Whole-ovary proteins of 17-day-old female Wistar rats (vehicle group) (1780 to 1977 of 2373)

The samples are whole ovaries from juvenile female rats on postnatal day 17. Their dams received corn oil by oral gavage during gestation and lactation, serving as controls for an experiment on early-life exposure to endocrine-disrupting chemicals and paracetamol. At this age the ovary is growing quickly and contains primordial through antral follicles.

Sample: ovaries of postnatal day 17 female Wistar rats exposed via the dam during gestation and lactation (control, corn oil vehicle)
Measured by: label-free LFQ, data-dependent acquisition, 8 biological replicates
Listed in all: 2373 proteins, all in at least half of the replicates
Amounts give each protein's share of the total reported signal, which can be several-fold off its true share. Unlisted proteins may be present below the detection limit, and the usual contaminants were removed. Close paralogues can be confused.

Clybl: 24 ppm, detected in 7 of 8; Vrk1: 24 ppm; Tmlhe: 24 ppm; Ppp1r8: 24 ppm; Ifgga2l1: 24 ppm, detected in 7 of 8; Dera: 24 ppm; Metap2: 24 ppm; Septin8: 24 ppm; Cask: 24 ppm.
Spin1: 24 ppm; Rhoc: 24 ppm, detected in 7 of 8; Mob4: 24 ppm, detected in 7 of 8; Ankfy1: 24 ppm; Vps26c: 24 ppm, detected in 5 of 8; Col3a1: 24 ppm; Sh3gl1: 24 ppm, detected in 6 of 8; Vbp1: 24 ppm; Bhmt: 24 ppm.
Pigs: 24 ppm, detected in 6 of 8; Cdk9: 24 ppm; Atp5mk: 24 ppm; Ctnnbl1: 24 ppm; Fntb: 23 ppm, detected in 7 of 8; Ptk2: 23 ppm, detected in 6 of 8; Adi1: 23 ppm, detected in 7 of 8; Tln2: 23 ppm, detected in 6 of 8; Dhrs4: 23 ppm.
Uchl3: 23 ppm; Phex: 23 ppm; Atad1: 23 ppm; Coq6: 23 ppm; Uba5: 23 ppm; Abcd3: 23 ppm; Rps27l: 23 ppm; Bles03: 23 ppm; Timm13: 23 ppm.
Mta1: 23 ppm; Hip1: 23 ppm; Rae1: 23 ppm; Tapbp: 23 ppm; Srpk1: 23 ppm; H1f10: 23 ppm; Gpt2: 23 ppm, detected in 7 of 8; Mapkapk2: 22 ppm; Gstm6: 22 ppm.
Zfp512: 22 ppm; Hccs: 22 ppm; Sec61b: 22 ppm; Nup214: 22 ppm; Stat1: 22 ppm, detected in 6 of 8; Cdc23: 22 ppm; Thnsl2: 22 ppm, detected in 7 of 8; Mme: 22 ppm, detected in 7 of 8; Pnkp: 22 ppm.
Btd: 22 ppm; Gucy1b1: 22 ppm; Wapl: 22 ppm; Git2: 22 ppm; Prps1: 22 ppm; Rrbp1: 22 ppm; Cul2: 22 ppm; Ndufa6: 22 ppm; Dhx36: 22 ppm, detected in 7 of 8.
Fn3krp: 21 ppm; Huwe1: 21 ppm, detected in 7 of 8; Vps45: 21 ppm; Ppp1cc: 21 ppm; Eif1b: 21 ppm; Faf2: 21 ppm, detected in 7 of 8; Pgm5: 21 ppm, detected in 7 of 8; Pycr2: 21 ppm; Gsdmd: 21 ppm.
Sdf4: 21 ppm, detected in 5 of 8; Erlin1: 21 ppm; Papss2: 21 ppm; Ppme1: 21 ppm, detected in 7 of 8; Macf1: 21 ppm; Acp2: 21 ppm; Cops6: 21 ppm; Sh3tc2: 21 ppm, detected in 7 of 8; Gstk1: 21 ppm.
Rsl1d1: 21 ppm, detected in 7 of 8; Pold1: 21 ppm, detected in 7 of 8; Arhgap17: 21 ppm; Dbt: 21 ppm; Nsun2: 20 ppm; Lgmn: 20 ppm, detected in 7 of 8; Ctps1: 20 ppm; Ncoa5: 20 ppm, detected in 7 of 8; Ace: 20 ppm, detected in 7 of 8.
Inhca: 20 ppm; Smarcb1: 20 ppm; Cbx5: 20 ppm; Fxr2: 20 ppm; Nelfb: 20 ppm; Nfyc: 20 ppm; Cd2ap: 20 ppm; Eny2: 20 ppm; Cyb5r1: 20 ppm.
Lsm4: 20 ppm; Copg2: 20 ppm, detected in 6 of 8; Ndufs5: 20 ppm; Cox7a2: 20 ppm, detected in 7 of 8; Sec11a: 20 ppm; Drap1: 20 ppm; Cox17: 20 ppm, detected in 7 of 8; Lrrc41: 20 ppm; Dtd1: 20 ppm.
Mavs: 20 ppm, detected in 7 of 8; Fam136a: 20 ppm; Ap1m1: 20 ppm; Nop10: 19 ppm; Cdc5l: 19 ppm; Nup153: 19 ppm, detected in 7 of 8; Hat1: 19 ppm, detected in 5 of 8; Mrps36: 19 ppm; Atp1b1: 19 ppm, detected in 7 of 8.
Fahd1: 19 ppm; Mrc1: 19 ppm; Tsg101: 19 ppm; Usp19: 19 ppm; Strn: 19 ppm; Cdc73: 19 ppm; Ogt: 19 ppm; Sdf2l1: 19 ppm; Vwa8: 19 ppm, detected in 7 of 8.
Vtn: 19 ppm; Recql: 19 ppm; Mtch2: 19 ppm; Entpd5: 19 ppm, detected in 7 of 8; Tial1: 19 ppm; Bysl: 19 ppm; Aldh18a1: 18 ppm; Chchd3: 18 ppm; Dmd: 18 ppm.
Alox15: 18 ppm, detected in 6 of 8; Fam114a2: 18 ppm; Lage3: 18 ppm; Samhd1: 18 ppm; Msh2: 18 ppm; Ptbp2: 18 ppm, detected in 6 of 8; Ncbp1: 18 ppm; Pfdn1: 18 ppm, detected in 7 of 8; Hmcn1: 18 ppm, detected in 7 of 8.
Ppp6r3: 18 ppm; Pygl: 18 ppm; Pip4k2c: 18 ppm; Mtx1: 18 ppm; Apoc2: 18 ppm, detected in 7 of 8; Atp1b3: 18 ppm, detected in 7 of 8; Cmtr1: 18 ppm; Ogfr: 18 ppm; Tfcp2: 18 ppm.
Pgm2l1: 18 ppm, detected in 7 of 8; Tuba3a: 18 ppm, detected in 7 of 8; Bin1: 17 ppm; Atl3: 17 ppm, detected in 5 of 8; Psmb8: 17 ppm, detected in 7 of 8; Nudcd2: 17 ppm; Crot: 17 ppm, detected in 7 of 8; Stub1: 17 ppm; Anpep: 17 ppm.
Lims1: 17 ppm; Tbl3: 17 ppm; Creld2: 17 ppm; Tfam: 17 ppm; Gosr2: 17 ppm; Gcsh: 17 ppm; Strn4: 17 ppm; Wasl: 17 ppm; Dhtkd1: 17 ppm, detected in 7 of 8.
Pcca: 17 ppm; Cul1: 17 ppm; Lemd3: 17 ppm, detected in 7 of 8; Igbp1: 17 ppm; Vps25: 17 ppm; Sf3b2: 17 ppm, detected in 6 of 8; Ppm1f: 16 ppm, detected in 5 of 8; Rnasel: 16 ppm, detected in 7 of 8; Nr2f2: 16 ppm.
Slmap: 16 ppm, detected in 7 of 8; Gemin5: 16 ppm; Coq9: 16 ppm; Ilkap: 16 ppm; Gtpbp4: 16 ppm; Tiprl: 16 ppm, detected in 5 of 8; Pdcd4: 16 ppm; Brix1: 16 ppm, detected in 6 of 8; Dguok: 16 ppm, detected in 7 of 8.
Scyl2: 16 ppm; Kctd14: 16 ppm, detected in 6 of 8; Nrdc: 16 ppm; Morf4l1: 16 ppm, detected in 6 of 8; Sdhd: 16 ppm, detected in 6 of 8; Asl: 16 ppm, detected in 7 of 8; Herc4: 16 ppm; Dbn1: 16 ppm; Dnph1: 16 ppm.